== Src-like-adapter (Sla), Mus musculus [Q60898] ==

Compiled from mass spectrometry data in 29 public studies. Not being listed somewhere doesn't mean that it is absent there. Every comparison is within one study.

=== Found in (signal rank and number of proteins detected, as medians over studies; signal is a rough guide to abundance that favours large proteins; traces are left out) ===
activated CD4+ T cells [#2100 of 4400 (1 study)]
splenic red pulp macrophages [#3100 of 6400 (1 study)]
γδT17 cells [#3000 of 6100 (1 study)]
blood myeloid cells [#3000 of 6000 (1 study)]
peritoneal macrophages [#3900 of 6800 (1 study)]
thymus [#4200 of 8000 (1 study)]
bone marrow inflammatory monocytes [#3900 of 6700 (1 study)]
microglia [#4400 of 8000 (2 studies, 4000 to 4800)]
spinal cord macrophages [#4800 of 8400 (1 study)]
CD8+ T cells [#4700 of 7800 (2 studies, 3900 to 5500)]
CD4+ T cells [#4500 of 7100 (3 studies, 3000 to 5000)]
primary neurons [#6100 of 9200 (1 study)]
spleen [#5800 of 8300 (1 study)]

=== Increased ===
LPS plus dexamethasone vs LPS alone (24 h) — bone marrow-derived macrophages differentiated in vitro with M-CSF from C57BL/6J mice — 1.6x (n=4)
PD184352 (2 uM) vs no inhibitor, both GP33-stimulated for 24 h — CD8 T cells sorted from lymph nodes of P14 TCR-transgenic mice after in vitro peptide stimulation — 1.9x (n=3)
DSS colitis day 10 vs healthy — decellularized extracellular matrix of colon from mice — 1.7x (n=5)
TCR restimulation (4 h) vs unstimulated — cytotoxic CD8+ T cells (CTL) generated in culture from P14 TCR-transgenic mouse lymphocytes — quantified only in TCR 4 h (n=3)
anti-CD3 restimulation (4.5 h) vs IL-2 maintained unstimulated, both untreated — mouse cytotoxic T lymphocytes (CD8+ effector T cells) expanded in culture — 5.5x (n=4)
IL-4 vs untreated — cultured primary mouse mast cells — 4x (n=4)
IgE and IL-4 vs untreated — cultured primary mouse mast cells — 4x (n=4)
IL-4 and IL-33 vs untreated — cultured primary mouse mast cells — 3.8x (n=4)
IgE, IL-4 and IL-33 vs untreated — cultured primary mouse mast cells — 3.9x (n=4)
4 weeks vs 1 week of age — spleen of C57BL/6J mice — 1.6x (n=10)

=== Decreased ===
Cmtr1 conditional knockout vs control — naive CD4 T cells from mouse lymph nodes, FACS sorted and activated for 20 h on plate-bound anti-CD3 and anti-CD28 — 1.4x (n=4)
anti-IgM (40 h) vs naive — B cells purified from lymph nodes of adult C57BL/6 mice — quantified only in naive (n=3)
anti-IgM + anti-CD40 (40 h) vs naive — B cells purified from lymph nodes of adult C57BL/6 mice — quantified only in naive (n=3)
anti-IgM + anti-CD40 + IL-4 (40 h) vs naive — B cells purified from lymph nodes of adult C57BL/6 mice — 5.3x (n=3)
anti-IgM + IL-4 (40 h) vs naive — B cells purified from lymph nodes of adult C57BL/6 mice — 4.1x (n=3)
methyl beta-cyclodextrin (24 h) vs vehicle — membrane fraction of bone marrow cells from INR leukemic mice cultured ex vivo — 1.6x (n=3)
SGC-0946 vs DMSO — mouse CD8 T cells activated and expanded in culture for 8 days — 1.8x (n=4)
doxycycline (4.5 h) vs untreated, both restimulated with anti-CD3 — mouse cytotoxic T lymphocytes (CD8+ effector T cells) expanded in culture — 1.8x (n=4)
Slc6a6 (TauT) knockout vs wild type — Lin-negative leukemia stem cells sorted from spleens of leukemic mice — 3x (n=5)
IL-1β and IL-23 (psoriatic) vs IL-7 alone (homeostatic) — in vitro-expanded IL-17-producing γδ T cells from mouse lymph nodes — 1.5x (n=12)

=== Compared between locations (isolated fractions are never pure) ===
TIS vs parental cell lysate — Mus musculus T-cell blasts — 20x higher (n=3)
exosomes vs parental cell lysate — Mus musculus T-cell blasts — 5.5x higher (n=3)